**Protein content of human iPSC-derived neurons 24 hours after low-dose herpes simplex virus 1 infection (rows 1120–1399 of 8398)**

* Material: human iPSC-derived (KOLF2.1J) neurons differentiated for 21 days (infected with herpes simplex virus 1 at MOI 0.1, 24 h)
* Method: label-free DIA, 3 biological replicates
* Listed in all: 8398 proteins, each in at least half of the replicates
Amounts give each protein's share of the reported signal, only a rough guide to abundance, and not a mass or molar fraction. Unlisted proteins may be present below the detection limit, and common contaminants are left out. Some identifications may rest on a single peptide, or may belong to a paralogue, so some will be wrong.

1120. V-type proton ATPase subunit D (ATP6V1D) [110 ppm]
1121. Alpha-synuclein (SNCA) [100 ppm]
1122. Protein kinase C epsilon type (PRKCE) [100 ppm]
1123. Nucleolar protein 56 (NOP56) [100 ppm]
1124. Protein TFG (TFG) [100 ppm]
1125. Very-long-chain enoyl-CoA reductase (TECR) [100 ppm]
1126. Elongation factor 1-delta (EEF1D) [100 ppm]
1127. Sorting nexin-4 (SNX4) [100 ppm]
1128. ADP-ribosylation factor-like protein 6-interacting protein 1 (ARL6IP1) [100 ppm]
1129. 4-aminobutyrate aminotransferase, mitochondrial (ABAT) [100 ppm]
1130. Guanine nucleotide-binding protein-like 1 (GNL1) [100 ppm]
1131. Eukaryotic peptide chain release factor GTP-binding subunit ERF3A (GSPT1/GSPT2) [100 ppm]
1132. THAP domain-containing protein 5 (THAP5) [100 ppm]
1133. ATPase family AAA domain-containing protein 3A (ATAD3A) [100 ppm]
1134. Acylamino-acid-releasing enzyme (APEH) [100 ppm]
1135. Coatomer subunit epsilon (COPE) [100 ppm]
1136. Ras-related protein Rab-21 (RAB21) [100 ppm]
1137. Ribosomal L1 domain-containing protein 1 (RSL1D1) [100 ppm]
1138. Calpain-1 catalytic subunit (CAPN1) [100 ppm]
1139. Leukocyte surface antigen CD47 (CD47) [100 ppm]
1140. Cytoplasmic dynein 1 intermediate chain 2 (DYNC1I2) [100 ppm]
1141. Protein PBDC1 (PBDC1) [100 ppm]
1142. RNA 3'-terminal phosphate cyclase (RTCA) [100 ppm]
1143. Succinate dehydrogenase [ubiquinone] flavoprotein subunit, mitochondrial (SDHA) [100 ppm]
1144. Serine/threonine-protein phosphatase 5 (PPP5C) [100 ppm]
1145. P2X purinoceptor 3 (P2RX3) [100 ppm]
1146. Tropomyosin alpha-4 chain (TPM4) [100 ppm]
1147. Lysophospholipase D GDPD1 (GDPD1) [100 ppm]
1148. Splicing factor 3B subunit 3 (SF3B3) [100 ppm]
1149. ADP-ribosylation factor-like protein 1 (ARL1) [100 ppm]
1150. Acyl-coenzyme A thioesterase 9, mitochondrial (ACOT9) [100 ppm]
1151. Tripartite motif-containing protein 3 (TRIM3) [100 ppm]
1152. U6 snRNA-associated Sm-like protein LSm3 (LSM3) [100 ppm]
1153. Mitotic checkpoint protein BUB3 (BUB3) [100 ppm]
1154. Putative ribosomal protein eL39-like 5 (RPL39P5/RPL39) [100 ppm]
1155. Ras GTPase-activating protein-binding protein 2 (G3BP2) [100 ppm]
1156. Kinase D-interacting substrate of 220 kDa (KIDINS220) [100 ppm]
1157. Stromal membrane-associated protein 1 (SMAP1) [100 ppm]
1158. Dual specificity protein phosphatase 3 (DUSP3) [100 ppm]
1159. Casein kinase II subunit beta (CSNK2B) [100 ppm]
1160. Thyroid hormone receptor-associated protein 3 (THRAP3) [100 ppm]
1161. Myosin light polypeptide 6 (MYL6) [100 ppm]
1162. Unconventional myosin-Ic (MYO1C) [100 ppm]
1163. Large neutral amino acids transporter small subunit 1 (SLC7A5) [100 ppm]
1164. Eukaryotic translation initiation factor 3 subunit H (EIF3H) [100 ppm]
1165. Vacuolar protein-sorting-associated protein 25 (VPS25) [100 ppm]
1166. Ubiquitin-like modifier-activating enzyme 6 (UBA6) [100 ppm]
1167. Ribonucleoside-diphosphate reductase large subunit (RIR1) from Human herpesvirus 1 [100 ppm]
1168. Plexin-A1 (PLXNA1/PLXNA2) [100 ppm]
1169. Signal recognition particle subunit SRP68 (SRP68) [100 ppm]
1170. Beta-catenin-like protein 1 (CTNNBL1) [100 ppm]
1171. Guanylate kinase (GUK1) [100 ppm]
1172. V-type proton ATPase 16 kDa proteolipid subunit c (ATP6V0C) [100 ppm]
1173. AP-3 complex subunit mu-1 (AP3M1) [100 ppm]
1174. Eukaryotic translation initiation factor 3 subunit L (EIF3L) [100 ppm]
1175. Fragile X messenger ribonucleoprotein 1 (FMR1) [100 ppm]
1176. Large ribosomal subunit protein eL19 (RPL19) [100 ppm]
1177. ELMO domain-containing protein 2 (ELMOD2) [100 ppm]
1178. Chromodomain-helicase-DNA-binding protein 2 (CHD2) [100 ppm]
1179. Nuclear cap-binding protein subunit 1 (NCBP1) [100 ppm]
1180. Translocation protein SEC63 homolog (SEC63) [100 ppm]
1181. Serine/threonine-protein kinase BRSK2 (BRSK2/BRSK1) [100 ppm]
1182. Apoptosis-inducing factor 1, mitochondrial (AIFM1) [100 ppm]
1183. Deaminated glutathione amidase (NIT1) [99 ppm]
1184. Signal peptidase complex catalytic subunit SEC11C (SEC11C) [99 ppm]
1185. Ribosome maturation protein SBDS (SBDS) [99 ppm]
1186. Complement C3 (C3) [99 ppm]
1187. Polyadenylate-binding protein-interacting protein 1 (PAIP1) [99 ppm]
1188. Adenylosuccinate synthetase isozyme 2 (ADSS2) [99 ppm]
1189. Superoxide dismutase [Mn], mitochondrial (SOD2) [99 ppm]
1190. Mannosyl-oligosaccharide glucosidase (MOGS) [99 ppm]
1191. Actin-like protein 6A (ACTL6A) [99 ppm]
1192. 1-phosphatidylinositol 4,5-bisphosphate phosphodiesterase eta-1 (PLCH1) [99 ppm]
1193. Mitochondrial proton/calcium exchanger protein (LETM1) [99 ppm]
1194. Casein kinase I isoform alpha-like (CSNK1A1L/CSNK1A1) [99 ppm]
1195. Histone deacetylase complex subunit SAP18 (SAP18) [99 ppm]
1196. Apoptotic chromatin condensation inducer in the nucleus (ACIN1) [99 ppm]
1197. SRC kinase signaling inhibitor 1 (SRCIN1) [99 ppm]
1198. Delta-1-pyrroline-5-carboxylate dehydrogenase, mitochondrial (ALDH4A1) [99 ppm]
1199. ATP synthase peripheral stalk subunit d, mitochondrial (ATP5PD) [98 ppm]
1200. Histone-binding protein RBBP4 (RBBP4) [98 ppm]
1201. Serine/arginine-rich splicing factor 6 (SRSF6) [98 ppm]
1202. Serrate RNA effector molecule homolog (SRRT) [98 ppm]
1203. Gamma-glutamyl hydrolase (GGH) [98 ppm]
1204. Dipeptidyl peptidase 3 (DPP3) [98 ppm]
1205. V-type proton ATPase subunit G 2 (ATP6V1G2) [98 ppm]
1206. Inactive phospholipase C-like protein 1 (PLCL1) [97 ppm]
1207. Neutral amino acid transporter A (SLC1A4) [97 ppm]
1208. Proliferating cell nuclear antigen (PCNA) [97 ppm]
1209. F-box only protein 2 (FBXO2) [97 ppm]
1210. Inositol hexakisphosphate and diphosphoinositol-pentakisphosphate kinase 2 (PPIP5K2/PPIP5K1) [97 ppm]
1211. AP-3 complex subunit beta-1 (AP3B1/AP3B2) [97 ppm]
1212. Proline-rich protein 36 (PRR36) [97 ppm]
1213. Dynactin subunit 5 (DCTN5) [97 ppm]
1214. La-related protein 1 (LARP1) [97 ppm]
1215. Acyl-protein thioesterase 2 (LYPLA2) [97 ppm]
1216. Neural cell adhesion molecule 2 (NCAM2) [97 ppm]
1217. Costars family protein ABRACL (ABRACL) [97 ppm]
1218. AP-1 complex subunit sigma-1A (AP1S1/AP1S3/AP1S2) [96 ppm]
1219. Eukaryotic translation initiation factor 3 subunit D (EIF3D) [96 ppm]
1220. Vesicular glutamate transporter 2 (SLC17A6) [96 ppm]
1221. Dynactin subunit 4 (DCTN4) [96 ppm]
1222. Rho GTPase-activating protein 1 (ARHGAP1) [96 ppm]
1223. Rho GTPase-activating protein 35 (ARHGAP35) [96 ppm]
1224. Pre-mRNA-splicing factor 38A (PRPF38A) [96 ppm]
1225. Ubiquitin-like modifier-activating enzyme 5 (UBA5) [96 ppm]
1226. Phosphatidylinositide phosphatase SAC2 (INPP5F) [96 ppm]
1227. Glutathione S-transferase LANCL1 (LANCL1) [96 ppm]
1228. Proteasome subunit beta type-5 (PSMB5) [96 ppm]
1229. Acyl-coenzyme A thioesterase 13 (ACOT13) [96 ppm]
1230. Tudor-interacting repair regulator protein (NUDT16L1) [96 ppm]
1231. Small ribosomal subunit protein uS11m (MRPS11) [95 ppm]
1232. Mitochondrial Rho GTPase 1 (RHOT1) [95 ppm]
1233. Crk-like protein (CRKL) [95 ppm]
1234. Methylmalonate-semialdehyde/malonate-semialdehyde dehydrogenase [acylating], mitochondrial (ALDH6A1) [95 ppm]
1235. Spectrin beta chain, non-erythrocytic 2 (SPTBN2) [95 ppm]
1236. Seipin (BSCL2) [95 ppm]
1237. Purine nucleoside phosphorylase (PNP) [95 ppm]
1238. RNA-binding protein EWS (EWSR1) [95 ppm]
1239. Sorting nexin-6 (SNX6) [95 ppm]
1240. Stalled ribosome sensor GCN1 (GCN1) [95 ppm]
1241. Endoplasmic reticulum-Golgi intermediate compartment protein 1 (ERGIC1) [95 ppm]
1242. Phosphoribosylformylglycinamidine synthase (PFAS) [95 ppm]
1243. G-protein-signaling modulator 1 (GPSM1) [95 ppm]
1244. SAP domain-containing ribonucleoprotein (SARNP) [95 ppm]
1245. Importin subunit alpha-3 (KPNA4) [95 ppm]
1246. Regulating synaptic membrane exocytosis protein 1 (RIMS1) [94 ppm]
1247. UDP-N-acetylglucosamine--peptide N-acetylglucosaminyltransferase 110 kDa subunit (OGT) [94 ppm]
1248. Hsp90 co-chaperone Cdc37 (CDC37) [94 ppm]
1249. 26S proteasome non-ATPase regulatory subunit 4 (PSMD4) [94 ppm]
1250. NADH dehydrogenase [ubiquinone] flavoprotein 1, mitochondrial (NDUFV1) [94 ppm]
1251. Glia maturation factor beta (GMFB) [94 ppm]
1252. Ubiquitin recognition factor in ER-associated degradation protein 1 (UFD1) [94 ppm]
1253. Protein flightless-1 homolog (FLII) [94 ppm]
1254. Lysosome-associated membrane glycoprotein 2 (LAMP2) [94 ppm]
1255. Kinesin-like protein KIF1A (KIF1A) [94 ppm]
1256. DnaJ homolog subfamily A member 3, mitochondrial (DNAJA3) [94 ppm]
1257. Neuronal growth regulator 1 (NEGR1) [93 ppm]
1258. Sorting nexin-30 (SNX30) [93 ppm]
1259. Aldehyde dehydrogenase family 3 member A2 (ALDH3A2) [93 ppm]
1260. Kinesin-like protein KIF21A (KIF21A) [93 ppm]
1261. U6 snRNA-associated Sm-like protein LSm8 (LSM8) [93 ppm]
1262. DnaJ homolog subfamily A member 2 (DNAJA2) [93 ppm]
1263. Regulator of chromosome condensation (RCC1) [93 ppm]
1264. Ribosomal protein S6 kinase alpha-3 (RPS6KA3) [93 ppm]
1265. NADH dehydrogenase [ubiquinone] 1 alpha subcomplex subunit 11 (NDUFA11) [93 ppm]
1266. Isochorismatase domain-containing protein 1 (ISOC1) [93 ppm]
1267. Protein RCC2 (RCC2) [93 ppm]
1268. Chronophin (PDXP) [93 ppm]
1269. Chaperone Ric-8B (RIC8B/RIC8A) [93 ppm]
1270. Leucine-rich repeat and immunoglobulin-like domain-containing nogo receptor-interacting protein 1 (LINGO1) [92 ppm]
1271. Propionyl-CoA carboxylase alpha chain, mitochondrial (PCCA) [92 ppm]
1272. Diablo IAP-binding mitochondrial protein (DIABLO) [92 ppm]
1273. Cullin-5 (CUL5) [92 ppm]
1274. NADH dehydrogenase [ubiquinone] 1 alpha subcomplex subunit 12 (NDUFA12) [92 ppm]
1275. MAGUK p55 subfamily member 2 (MPP2) [92 ppm]
1276. Transcription factor BTF3 homolog 4 (BTF3L4) [92 ppm]
1277. Cytosolic Fe-S cluster assembly factor NUBP2 (NUBP2) [92 ppm]
1278. CAP-Gly domain-containing linker protein 2 (CLIP2) [92 ppm]
1279. Regulator of nonsense transcripts 1 (UPF1) [92 ppm]
1280. Metaxin-2 (MTX2) [92 ppm]
1281. Glucosamine-6-phosphate deaminase 1 (GNPDA1/GNPDA2) [92 ppm]
1282. Putative phospholipase B-like 2 (PLBD2) [92 ppm]
1283. Eukaryotic peptide chain release factor GTP-binding subunit ERF3B (GSPT2) [92 ppm]
1284. DnaJ homolog subfamily C member 11 (DNAJC11) [92 ppm]
1285. NADH dehydrogenase [ubiquinone] 1 alpha subcomplex subunit 10, mitochondrial (NDUFA10) [91 ppm]
1286. Exportin-T (XPOT) [91 ppm]
1287. Inosine triphosphate pyrophosphatase (ITPA) [91 ppm]
1288. Protein FAM98B (FAM98B) [91 ppm]
1289. Synaptotagmin-7 (SYT7) [91 ppm]
1290. 3-beta-hydroxysteroid-Delta(8),Delta(7)-isomerase (EBP) [91 ppm]
1291. Transmembrane protein 126A (TMEM126A) [91 ppm]
1292. Protein lin-28 homolog B (LIN28B) [91 ppm]
1293. Leucine-rich repeat-containing protein 57 (LRRC57) [91 ppm]
1294. Nuclear pore membrane glycoprotein 210 (NUP210) [91 ppm]
1295. Ras suppressor protein 1 (RSU1) [91 ppm]
1296. DNA-directed RNA polymerase II subunit RPB3 (POLR2C) [91 ppm]
1297. Fibroblast growth factor 13 (FGF13) [91 ppm]
1298. Protein enabled homolog (ENAH) [91 ppm]
1299. Actin-related protein 2/3 complex subunit 5-like protein (ARPC5L) [91 ppm]
1300. Proteasome inhibitor PI31 subunit (PSMF1) [91 ppm]
1301. Thioredoxin-related transmembrane protein 1 (TMX1) [91 ppm]
1302. Protein AHNAK2 (AHNAK2) [90 ppm]
1303. Transmembrane protein 43 (TMEM43) [90 ppm]
1304. WD repeat-containing protein 7 (WDR7) [90 ppm]
1305. Vacuolar protein sorting-associated protein 45 (VPS45) [90 ppm]
1306. AH receptor-interacting protein (AIP) [90 ppm]
1307. Cell adhesion molecule 3 (CADM3) [90 ppm]
1308. Small ribosomal subunit protein uS14 (RPS29) [90 ppm]
1309. Liver carboxylesterase 1 (CES1) [90 ppm]
1310. FAS-associated factor 2 (FAF2) [90 ppm]
1311. ELKS/Rab6-interacting/CAST family member 1 (ERC1) [90 ppm]
1312. Sorting nexin-3 (SNX3) [90 ppm]
1313. GTP:AMP phosphotransferase AK3, mitochondrial (AK3) [90 ppm]
1314. Protein 4.1 (EPB41) [90 ppm]
1315. Triplex capsid protein 2 (TRX2) from Human herpesvirus 1 [90 ppm]
1316. BolA-like protein 2 (BOLA2) [89 ppm]
1317. SUMO-activating enzyme subunit 1 (SAE1) [89 ppm]
1318. TP53-binding protein 1 (TP53BP1) [89 ppm]
1319. Endoplasmic reticulum junction formation protein lunapark (LNPK) [89 ppm]
1320. Poly(rC)-binding protein 4 (PCBP4) [89 ppm]
1321. Cullin-4B (CUL4B) [89 ppm]
1322. Shootin-1 (SHTN1) [89 ppm]
1323. SWI/SNF-related matrix-associated actin-dependent regulator of chromatin subfamily A member 2 (SMARCA2/SMARCA4) [89 ppm]
1324. Peptidyl-prolyl cis-trans isomerase D (PPID) [89 ppm]
1325. Tubulin beta-8 chain (TUBB8) [89 ppm]
1326. Tegument protein UL47 (UL47) from Human herpesvirus 1 [88 ppm]
1327. Glucosidase 2 subunit beta (PRKCSH) [88 ppm]
1328. Liprin-alpha-3 (PPFIA3) [88 ppm]
1329. Serine hydrolase BPHL (BPHL) [88 ppm]
1330. CTP synthase 2 (CTPS2) [88 ppm]
1331. Dual specificity mitogen-activated protein kinase kinase 1 (MAP2K1) [88 ppm]
1332. Small ubiquitin-related modifier 4 (SUMO4/SUMO2/SUMO3) [88 ppm]
1333. BOS complex subunit NCLN (NCLN) [88 ppm]
1334. Mitogen-activated protein kinase 3 (MAPK3) [88 ppm]
1335. Thioredoxin-related transmembrane protein 4 (TMX4) [88 ppm]
1336. Small nuclear ribonucleoprotein F (SNRPF) [88 ppm]
1337. Succinate-semialdehyde dehydrogenase, mitochondrial (ALDH5A1) [88 ppm]
1338. Protein LYRIC (MTDH) [88 ppm]
1339. CB1 cannabinoid receptor-interacting protein 1 (CNRIP1) [88 ppm]
1340. Mitochondrial inner membrane m-AAA protease component AFG3L2 (AFG3L2) [87 ppm]
1341. Capping protein-inhibiting regulator of actin dynamics (CRACD) [87 ppm]
1342. Protein FAM162A (FAM162A) [87 ppm]
1343. Cytohesin-3 (CYTH3/CYTH2/CYTH1) [87 ppm]
1344. Ras-related protein Rab-4A (RAB4A) [87 ppm]
1345. Chromodomain-helicase-DNA-binding protein 4 (CHD4) [87 ppm]
1346. Peptidyl-prolyl cis-trans isomerase H (PPIH) [87 ppm]
1347. Drebrin-like protein (DBNL) [87 ppm]
1348. Dolichyldiphosphatase 1 (DOLPP1) [87 ppm]
1349. GTP-binding protein 1 (GTPBP1) [87 ppm]
1350. WD40 repeat-containing protein SMU1 (SMU1) [87 ppm]
1351. Secretory carrier-associated membrane protein 5 (SCAMP5) [87 ppm]
1352. Histone H1.10 (H1-10) [87 ppm]
1353. Phosphoenolpyruvate carboxykinase [GTP], mitochondrial (PCK2) [87 ppm]
1354. Cytochrome c oxidase subunit 6C (COX6C) [87 ppm]
1355. Eukaryotic translation initiation factor 4 gamma 1 (EIF4G1) [87 ppm]
1356. Coatomer subunit zeta-1 (COPZ1) [87 ppm]
1357. Ras-related protein R-Ras2 (RRAS2) [87 ppm]
1358. Serine/threonine-protein phosphatase 2A 56 kDa regulatory subunit gamma isoform (PPP2R5C) [87 ppm]
1359. ATP-dependent RNA helicase DDX18 (DDX18) [87 ppm]
1360. Methyl-CpG-binding protein 2 (MECP2) [87 ppm]
1361. RNA-binding Raly-like protein (RALYL) [87 ppm]
1362. Splicing factor 3B subunit 2 (SF3B2) [87 ppm]
1363. Twinfilin-1 (TWF1) [87 ppm]
1364. Small ribosomal subunit protein bS1m (MRPS28) [87 ppm]
1365. SUMO-activating enzyme subunit 2 (UBA2) [86 ppm]
1366. DnaJ homolog subfamily A member 1 (DNAJA1) [86 ppm]
1367. Prolyl endopeptidase-like (PREPL) [86 ppm]
1368. 4'-phosphopantetheine phosphatase (PANK4) [86 ppm]
1369. 26S proteasome non-ATPase regulatory subunit 5 (PSMD5) [86 ppm]
1370. Kelch repeat and BTB domain-containing protein 11 (KBTBD11) [86 ppm]
1371. Voltage-dependent calcium channel subunit alpha-2/delta-1 (CACNA2D1) [86 ppm]
1372. Rhomboid domain-containing protein 2 (RHBDD2) [86 ppm]
1373. Alpha-aminoadipic semialdehyde synthase, mitochondrial (AASS) [86 ppm]
1374. Large ribosomal subunit protein bL19m (MRPL19) [85 ppm]
1375. Thioredoxin domain-containing protein 5 (TXNDC5) [85 ppm]
1376. Phosphoribosyl pyrophosphate synthase-associated protein 2 (PRPSAP2) [85 ppm]
1377. tRNA methyltransferase 10 homolog C (TRMT10C) [85 ppm]
1378. ADP-ribosylation factor-like protein 2 (ARL2) [85 ppm]
1379. Glutathione synthetase (GSS) [85 ppm]
1380. Protein RER1 (RER1) [85 ppm]
1381. DAZ-associated protein 1 (DAZAP1) [85 ppm]
1382. Oxaloacetate tautomerase FAHD1, mitochondrial (FAHD1) [85 ppm]
1383. DNA mismatch repair protein Msh2 (MSH2) [85 ppm]
1384. COP9 signalosome complex subunit 3 (COPS3) [85 ppm]
1385. Double-stranded RNA-specific adenosine deaminase (ADAR) [85 ppm]
1386. Tripeptidyl-peptidase 1 (TPP1) [85 ppm]
1387. Signal peptidase complex subunit 3 (SPCS3) [85 ppm]
1388. ATP-dependent RNA helicase DHX30 (DHX30) [85 ppm]
1389. Microtubule-associated protein 1A (MAP1A) [85 ppm]
1390. (E3-independent) E2 ubiquitin-conjugating enzyme (UBE2O) [84 ppm]
1391. Protein phosphatase 1H (PPM1H) [84 ppm]
1392. Casein kinase I isoform delta (CSNK1D/CSNK1E) [84 ppm]
1393. Pre-mRNA-processing factor 6 (PRPF6) [84 ppm]
1394. Cartilage acidic protein 1 (CRTAC1) [84 ppm]
1395. WD repeat-containing protein 37 (WDR37) [84 ppm]
1396. ATP-dependent RNA helicase DDX39A (DDX39A) [84 ppm]
1397. Ras-related protein Rab-33A (RAB33A) [84 ppm]
1398. Eukaryotic translation initiation factor 3 subunit M (EIF3M) [84 ppm]
1399. Zinc finger CCHC domain-containing protein 3 (ZCCHC3) [84 ppm]